Title: Protein yippee-like MOH1 (MOH1), Saccharomyces cerevisiae [P38191]

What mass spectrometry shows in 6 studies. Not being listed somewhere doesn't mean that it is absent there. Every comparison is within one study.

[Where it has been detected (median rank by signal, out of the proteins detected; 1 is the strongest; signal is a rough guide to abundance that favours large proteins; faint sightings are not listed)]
• cultured cells — rank 2200 of 3600 (2 studies, 1900 to 2400)

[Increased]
• wild-type Saccharomyces cerevisiae cells grown in SCD medium; tunicamycin (4 h) vs untreated: quantified only in WT tunicamycin 4 h (n=4)
• wild-type Saccharomyces cerevisiae cells grown in SCD medium; tunicamycin (4 h) vs untreated, in rpn4 deletion cells: quantified only in rpn4 tunicamycin 4 h (n=4)
• Saccharomyces cerevisiae BY4741 cells; 2 h glycerol at 37°C vs glucose, wild type: quantified only in WT glycerol (n=4)

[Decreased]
• Saccharomyces cerevisiae W303-derived yeast cells; atg13 pho81 double deletion vs wild type, both under nitrogen starvation: quantified only in WT N-starved (n=3)

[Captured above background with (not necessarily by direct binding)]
• anti-HA pull-downs from Saccharomyces cerevisiae cell lysates; HA-PUB1 mutant N pull-down vs background control pull-down: quantified only in PUB1 mutant N (n=5)
• anti-GFP pull-downs from phosphate-starved Saccharomyces cerevisiae cells; GFP-Atg11 pull-down vs GFP alone: 13-fold (n=4)